Title: Homo sapiens ARHGAP22 – Rho GTPase-activating protein 22 [Q7Z5H3]

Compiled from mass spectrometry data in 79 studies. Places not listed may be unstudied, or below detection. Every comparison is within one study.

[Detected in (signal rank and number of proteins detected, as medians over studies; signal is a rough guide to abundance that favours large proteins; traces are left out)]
hTERT RPE-1 cells: rank 2300 of 7100 (3 studies, 1500 to 5000)
TIG-3 cells: rank 2300 of 6700 (1 study)
aortic smooth muscle cells: rank 2300 of 5300 (1 study)
bone marrow mesenchymal stem cells: rank 2700 of 7100 (1 study)
mesenchymal stem cells: rank 2800 of 6900 (2 studies, 1200 to 4400)
soleus muscle: rank 2600 of 5800 (1 study)
renal proximal tubular epithelial cells: rank 3100 of 7500 (1 study)
renal proximal tubular epithelial cells (Homo sapiens with BK polyomavirus): rank 3200 of 7500 (1 study)
dermal fibroblasts: rank 3200 of 7100 (2 studies, 3000 to 3300)
U-87 MG cells: rank 3400 of 7900 (2 studies, 2300 to 4500)
TEX cells: rank 3300 of 6800 (1 study)
iPSC-derived astrocytes: rank 3200 of 6100 (2 studies, 2500 to 3800)
kidney tubular epithelial cells: rank 3900 of 9200 (1 study)
D283 Med cells: rank 4000 of 9600 (1 study)
1BR3-hTERT cells: rank 3700 of 7400 (1 study)
umbilical vein endothelial cells: rank 3500 of 6500 (1 study)
HFFF-TERT fibroblasts (Homo sapiens with human cytomegalovirus): rank 3300 of 5800 (1 study)
iPSC-derived macrophages: rank 4200 of 9100 (1 study)
myotubes: rank 3100 of 4800 (1 study)
MDA-MB-231 cells: rank 4300 of 9300 (2 studies, 3600 to 4900)
gingival fibroblasts (Homo sapiens with Human alphaherpesvirus 1): rank 3200 of 5200 (1 study)
RKO cells: rank 3900 of 7300 (3 studies, 3200 to 5100)
synovial fibroblasts: rank 3700 of 6000 (1 study)
synovial membrane: rank 4000 of 7000 (1 study)
HEK293 cells: rank 4000 of 6900 (4 studies, 2900 to 5800)
osteoblasts: rank 4300 of 7100 (1 study)
fibroblasts: rank 4000 of 6000 (2 studies, 2900 to 5100)
placenta barrier model: rank 4400 of 7000 (1 study)
HEL92.1.7 cells: rank 4000 of 5800 (1 study)
iPSC-derived microglia: rank 4200 of 6500 (1 study)
cancer-associated fibroblasts: rank 4300 of 6700 (2 studies, 4000 to 4600)
monocyte-derived macrophages: rank 4000 of 5800 (1 study)
valve interstitial cells: rank 4800 of 7600 (1 study)
BJ-5ta cells: rank 4400 of 6400 (1 study)
K562 cells: rank 4600 of 7000 (2 studies, 3900 to 5400)
foreskin fibroblasts: rank 4800 of 7200 (1 study)
osteosarcoma cells: rank 4800 of 7100 (1 study)
HUVEC: rank 5100 of 7700 (2 studies, 3900 to 6200)
SK-MEL-28 cells: rank 6000 of 11000 (1 study)
HT-1080 cells: rank 5400 of 8500 (2 studies, 5200 to 5500)
Flp-In T-REx 293 cells: rank 5400 of 8300 (1 study)
mobilized peripheral blood CD34+ cells: rank 5500 of 8300 (1 study)
ARPE-19 cells: rank 5700 of 8300 (1 study)
lung endothelial cells: rank 5800 of 8500 (1 study)
kidney endothelial cells: rank 5900 of 8500 (1 study)

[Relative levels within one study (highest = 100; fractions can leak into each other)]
MDA-MB-231 cells 100, HCC1599 cells 41, HCC2157 cells 35, HCC1937 cells 26, down to MDA-MB-453 cells 23
NALL-1 cells 100, SUP-B15 cells 96, HAL-01 cells 64, NALM-16 cells 21, down to MOLT-3 cells 3

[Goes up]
6 Gy irradiation (48 h) vs untreated, in PBRM1 knockout cells [human 1BR3-hTERT immortalized fibroblasts]: 1.4× (n=2)
LYSET knockout vs wild type [lysosomes purified from human HEK293T cells]: 4.3× (n=3)
C6L-deleted vs wild-type vaccinia virus infection (12 h) [human HFFF-TERT fibroblasts]: 1.4× (n=3)
MG132 (from 2 h after infection) vs no MG132, in vaccinia virus infection at 12 h [human HFFF-TERT fibroblasts]: 1.6× (n=3)
Ngn2-induced neurons (18 days) vs hiPSCs [human hiPSC-derived Ngn2-induced neurons vs human hiPSCs]: 3.2× (n=2)
day 10 of neuronal differentiation vs undifferentiated iPSCs [human KOLF2.1J iPSCs differentiated into neurons in culture]: 6.4× (n=5)
day 14 of neuronal differentiation vs undifferentiated iPSCs [human KOLF2.1J iPSCs differentiated into neurons in culture]: 22× (n=5)
day 21 of neuronal differentiation vs undifferentiated iPSCs [human KOLF2.1J iPSCs differentiated into neurons in culture]: 39× (n=5)
day 28 of neuronal differentiation vs undifferentiated iPSCs [human KOLF2.1J iPSCs differentiated into neurons in culture]: 34× (n=5)
erdafitinib-resistant vs parental [human JMSU1 bladder cancer cells]: 3.1× (n=3)
MYLIP knockdown vs non-targeting control [lysosomes isolated by Lyso-IP from human K562 CRISPRi cells (total lysosomal extract)]: 1.5× (n=3)
palbociclib (7 days) vs DMSO, in serum-containing medium [human MDA-MB-231 breast cancer cells]: 1.3× (n=2)
palbociclib (7 days) vs DMSO, serum-free medium for the last 24 h [human MDA-MB-231 breast cancer cells]: 1.5× (n=3)
reconditioning with whole blood vs decellularized [tissue-engineered human veins]: 1.9× (n=15)

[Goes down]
osteogenic induction for 14 days vs growth medium (day 0), mock control cells [human ASC/TERT1 adipose-derived mesenchymal stem cells carrying an empty vector]: 2.8× (n=3)
osteogenic induction for 14 days vs growth medium (day 0), control shRNA cells [human ASC/TERT1 adipose-derived mesenchymal stem cells carrying a control shRNA vector]: 3.5× (n=3)
FBL knockdown vs scrambled control, 96 h [cultured human cells]: 2× (n=3)
COX6B1 knockout vs wild type [human HEK293 cells]: quantified only in Wild type (n=3)
TSPAN3 overexpression vs CD63 overexpression [extracellular vesicles from human HEK-293T cells]: 1.5× (n=3)
iPSC 201B7 vs parental dermal fibroblasts [human induced pluripotent stem cells 201B7 vs human dermal fibroblasts HDF1388 in culture]: 12× (n=3)
differentiation day 1 (24 h) vs proliferating myoblasts (day -1) [immortalized human KM155C25 skeletal muscle satellite cells]: 1.4× (n=3)
differentiation day 2 (48 h) vs proliferating myoblasts (day -1) [immortalized human KM155C25 skeletal muscle satellite cells]: 1.5× (n=3)
differentiation day 3 (72 h) vs proliferating myoblasts (day -1) [immortalized human KM155C25 skeletal muscle satellite cells]: 1.7× (n=3)
differentiation day 4 (96 h) vs proliferating myoblasts (day -1) [immortalized human KM155C25 skeletal muscle satellite cells]: 1.6× (n=3)
rosiglitazone vs DMSO (8 days) [in vitro differentiated human SGBS adipocytes]: 1.9× (n=3)

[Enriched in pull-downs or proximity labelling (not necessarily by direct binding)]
miniTurbo-CSNK1G3 (30 min biotin) vs miniTurbo-V5 alone (60 min biotin) [streptavidin pull-downs from human HEK293T cells]: quantified only in CK1γ3 bait (n=3)
PRICKLE3 miniTurboID vs miniTurboID alone [streptavidin pull-downs of biotinylated proteins from human HEK293 T-REx cells expressing miniTurboID-V5]: quantified only in PRICKLE3 bait (n=5)
GFP-WDFY2 pull-down vs GFP alone [GFP-Trap pull-downs from human hTERT-RPE1 cells stably expressing GFP-WDFY2 vs GFP-Trap pull-downs from human hTERT-RPE1 cells stably expressing GFP]: quantified only in GFP-WDFY2 (n=3)
GFP-PRICKLE1 pull-down vs GFP alone [anti-GFP pull-downs from human MDA-MB-231 breast cancer cells stably expressing GFP or GFP-PRICKLE1]: quantified only in GFP-PRICKLE1 (n=2)

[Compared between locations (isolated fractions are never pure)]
nuclear vs cytoplasmic fraction, mock-infected [Homo sapiens foreskin fibroblasts]: 3.6× higher (n=3)

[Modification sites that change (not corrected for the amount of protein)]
S359 phosphorylation (Q7Z5H3): 10% serum (10 min) vs untreated [human cardiac myocytes (HCM) in culture]: 3.6× higher (n=4)
S359 phosphorylation (Q7Z5H3): USP7 inhibitor (2 h) vs untreated [human retinal pigment epithelial cells]: 1.5× higher (n=3)
S359 phosphorylation (Q7Z5H3): USP7 inhibitor (4 h) vs untreated [human retinal pigment epithelial cells]: 1.6× higher (n=2)
S359 phosphorylation (Q7Z5H3): okadaic acid vs untreated [human retinal pigment epithelial cells]: 1.4× higher (n=3)
S372 phosphorylation (Q7Z5H3): okadaic acid vs untreated [human retinal pigment epithelial cells]: 1.4× higher (n=3)
S395 phosphorylation (Q7Z5H3): 10% serum (10 min) vs untreated [human cardiac myocytes (HCM) in culture]: 2.2× higher (n=4)
S437 phosphorylation (Q7Z5H3): USP7 inhibitor (2 h) vs untreated [human retinal pigment epithelial cells]: 1.9× higher (n=3)
S437 phosphorylation (Q7Z5H3): USP7 inhibitor (4 h) vs untreated [human retinal pigment epithelial cells]: 2.4× higher (n=2)
S437 phosphorylation (Q7Z5H3): okadaic acid vs untreated [human retinal pigment epithelial cells]: 3.7× higher (n=3)
S441 phosphorylation (Q7Z5H3): DYRK1A(WT)-SFB overexpression vs parental [human RPE-1 retinal pigment epithelial cells]: 1.5× higher (n=4)
S441 phosphorylation (Q7Z5H3): kinase-dead DYRK1A(K188R)-SFB vs wild-type DYRK1A-SFB overexpression [human RPE-1 retinal pigment epithelial cells]: 1.9× lower (n=4)
S587 phosphorylation (Q7Z5H3): DYRK1A(WT)-SFB overexpression vs parental [human RPE-1 retinal pigment epithelial cells]: 1.3× lower (n=4)
S587 phosphorylation (Q7Z5H3): 2 µM rosiglitazone vs solvent control [differentiated human SGBS adipocytes at day 12]: 6.1× lower (n=4)
S596 phosphorylation (Q7Z5H3): 10% serum (10 min) vs untreated [human cardiac myocytes (HCM) in culture]: 3.5× higher (n=4)
S686 phosphorylation (Q7Z5H3): USP7 inhibitor (2 h) vs untreated [human retinal pigment epithelial cells]: 2.1× higher (n=3)
S686 phosphorylation (Q7Z5H3): USP7 inhibitor (4 h) vs untreated [human retinal pigment epithelial cells]: 3.2× higher (n=2)
S686 phosphorylation (Q7Z5H3): okadaic acid vs untreated [human retinal pigment epithelial cells]: 7.5× higher (n=3)